# GFP-PARP2 interactome versus GFP-NLS in UV-C-irradiated human U2OS cells

PARP2 synthesizes poly(ADP-ribose) at damaged DNA and cooperates with PARP1 in recruiting repair factors and chromatin remodelers. GFP-PARP2 stably expressed in U2OS cells was pulled down with GFP-binding beads 1 h after UV-C irradiation (20 J/m2) and compared with nuclear-targeted GFP from equally irradiated cells.

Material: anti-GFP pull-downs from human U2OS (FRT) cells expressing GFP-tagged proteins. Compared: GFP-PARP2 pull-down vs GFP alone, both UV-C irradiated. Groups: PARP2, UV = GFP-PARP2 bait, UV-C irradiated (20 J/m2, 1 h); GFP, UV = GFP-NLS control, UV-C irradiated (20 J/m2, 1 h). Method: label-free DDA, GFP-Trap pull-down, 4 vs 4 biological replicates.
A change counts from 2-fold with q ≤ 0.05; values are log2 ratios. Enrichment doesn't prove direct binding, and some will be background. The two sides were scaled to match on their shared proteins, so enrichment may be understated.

Of 684 proteins tested, 91 were enriched.

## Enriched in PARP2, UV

| Gene name | Accession | Log2 fold change | Same direction in |
| --- | --- | --- | --- |
| LIG3 | P49916 | +7.6 | 4/4 |
| CHD1L | Q86WJ1 | +7.6 | 4/4 |
| YBX1 | P67809 | +6.3 | 4/4 |
| MACROH2A1 | O75367 | +4.9 | 4/4 |
| XRCC6 | P12956 | +4.8 | 4/4 |
| PARP1 | P09874 | +4.5 | 4/4 |
| POGZ | Q7Z3K3 | +4.0 | 4/4 |
| RPS15 | P62841 | +3.9 | 4/4 |
| APTX | Q7Z2E3 | +3.9 | 4/4 |
| SMARCA5 | O60264 | +3.8 | 4/4 |
| H2AC21 | Q8IUE6 | +3.6 | 2/2 |
| H2AZ2/H2AZ1 | Q71UI9 | +3.5 | 4/4 |
| CHD4 | Q14839 | +3.4 | 4/4 |
| RPS16 | P62249 | +3.2 | 4/4 |
| RPS9 | P46781 | +3.2 | 4/4 |
| H2BC14/H2BC15/H2BC9/… | Q99879 | +3.0 | 4/4 |
| RPL19 | P84098 | +3.0 | 4/4 |
| RPL3 | P39023 | +3.0 | 4/4 |
| H2AC18/H2AC20 | Q6FI13 | +2.9 | 4/4 |
| NCL | P19338 | +2.9 | 4/4 |
| H2BC21/H2BC3/H2BC17/… | Q16778 | +2.8 | 4/4 |
| H4C1 | P62805 | +2.8 | 4/4 |
| RPS19 | P39019 | +2.8 | 4/4 |
| H3C15/H3-4/H3C1 | Q71DI3 | +2.7 | 4/4 |
| RPS10/RPS10P5 | P46783 | +2.7 | 4/4 |
| RPS8 | P62241 | +2.7 | 4/4 |
| RPS18 | P62269 | +2.6 | 4/4 |
| RPS12 | P25398 | +2.5 | 4/4 |
| RPS13 | P62277 | +2.5 | 4/4 |
| ERH | P84090 | +2.5 | 4/4 |
| PNN | Q9H307 | +2.4 | 4/4 |
| RPL6 | Q02878 | +2.4 | 4/4 |
| MRPS35 | P82673 | +2.4 | 4/4 |
| DAP3 | P51398 | +2.4 | 4/4 |
| SET/SETSIP | Q01105 | +2.3 | 4/4 |
| RPL23A | P62750 | +2.3 | 4/4 |
| RPS3A | P61247 | +2.3 | 4/4 |
| RPS25 | P62851 | +2.2 | 4/4 |
| RPS14 | P62263 | +2.2 | 4/4 |
| RPS3 | P23396 | +2.2 | 4/4 |
| RPS24 | P62847 | +2.1 | 4/4 |
| H2AX | P16104 | +2.1 | 4/4 |
| RPS23 | P62266 | +2.0 | 4/4 |
| TRIM28 | Q13263 | +2.0 | 4/4 |
| RPL15 | P61313 | +1.9 | 4/4 |
| RPS5 | P46782 | +1.9 | 4/4 |
| NPM1 | P06748 | +1.9 | 4/4 |
| RPL18 | Q07020 | +1.9 | 4/4 |
| RPS26/RPS26P11 | P62854 | +1.9 | 4/4 |
| RPL13 | P26373 | +1.9 | 4/4 |
| POLB | P06746 | +1.8 | 4/4 |
| DNAJC10 | Q8IXB1 | +1.8 | 4/4 |
| RPL10A | P62906 | +1.8 | 4/4 |
| RPL10/RPL10L | P27635 | +1.8 | 4/4 |
| RPL4 | P36578 | +1.7 | 4/4 |
| DHX9 | Q08211 | +1.6 | 4/4 |
| MRPS22 | P82650 | +1.6 | 4/4 |
| CBX3 | Q13185 | +1.6 | 4/4 |
| RPL8 | P62917 | +1.6 | 4/4 |
| EIF4A3 | P38919 | +1.6 | 4/4 |
| RPS6 | P62753 | +1.5 | 4/4 |
| HDAC2 | Q92769 | +1.5 | 4/4 |
| RPS4X/RPS4Y1 | P62701 | +1.4 | 4/4 |
| HNRNPC | P07910 | +1.4 | 4/4 |
| RFC3 | P40938 | +1.4 | 4/4 |
| RPL31 | P62899 | +1.4 | 4/4 |
| MAGOHB/MAGOH | Q96A72 | +1.4 | 4/4 |
| RPL27 | P61353 | +1.3 | 4/4 |
| SLC25A6 | P12236 | +1.3 | 4/4 |
| RBMX | P38159 | +1.3 | 4/4 |
| LIMA1 | Q9UHB6 | +1.3 | 3/3 |
| RPL17 | P18621 | +1.2 | 4/4 |
| RPL14 | P50914 | +1.2 | 4/4 |
| RBBP4 | Q09028 | +1.2 | 4/4 |
| RPL24 | P83731 | +1.1 | 4/4 |
| CHAMP1 | Q96JM3 | +1.1 | 4/4 |
| ZNF384 | Q8TF68 | +1.0 | 4/4 |
| HDGFL2 | Q7Z4V5 | +1.0 | 4/4 |

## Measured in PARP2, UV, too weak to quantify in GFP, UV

| Gene | Accession | Replicates detected |
| --- | --- | --- |
| PARP2 | Q9UGN5 | 4/4 |
| XRCC5 | P13010 | 4/4 |
| RPS28 | P62857 | 4/4 |
| MRPS9 | P82933 | 4/4 |
| MRPS31 | Q92665 | 4/4 |
| CBX1 | P83916 | 4/4 |
| ZMYM3 | Q14202 | 4/4 |
| HNRNPUL2 | Q1KMD3 | 4/4 |
| DNMT3A | Q9Y6K1 | 4/4 |
| MRPS28 | Q9Y2Q9 | 4/4 |
| HMG20A | Q9NP66 | 4/4 |
| MTA2 | O94776 | 4/4 |
| MRPS2 | Q9Y399 | 4/4 |

LIG3 and the PAR-dependent remodeler ALC1 (CHD1L) are the strongest partners, with PARP1, aprataxin and both Ku subunits also enriched. Other chromatin remodelers (SMARCA5, CHD4, MTA2) and core histones including H2A.Z co-purify, consistent with PARP2 acting on nucleosomal DNA.